**MRPS22 mitochondrial ribosomal protein S22, Equus caballus**

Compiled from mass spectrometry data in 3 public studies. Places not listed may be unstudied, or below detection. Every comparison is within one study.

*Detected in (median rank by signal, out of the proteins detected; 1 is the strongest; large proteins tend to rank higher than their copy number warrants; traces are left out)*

* right ventricle	rank 1000 of 4600 (1 study)
* left ventricle	rank 1400 of 3600 (2 studies, 1000 to 1900)
* right atrium	rank 1600 of 3900 (2 studies, 1200 to 2000)
* left atrium	rank 1600 of 3100 (3 studies, 1000 to 1900)